== NEK9 – NIMA related kinase 9, Chlorocebus sabaeus [A0A0D9RIA5] ==

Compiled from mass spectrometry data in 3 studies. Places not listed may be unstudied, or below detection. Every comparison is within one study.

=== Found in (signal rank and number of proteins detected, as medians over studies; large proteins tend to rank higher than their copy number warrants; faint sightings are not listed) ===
COS-7 cells — #2700 of 7900 (1 study)
Vero E6 cells — #2500 of 6100 (1 study)
Vero E6 cells (Chlorocebus sabaeus with Severe acute respiratory syndrome coronavirus 2) — #2500 of 5300 (2 studies)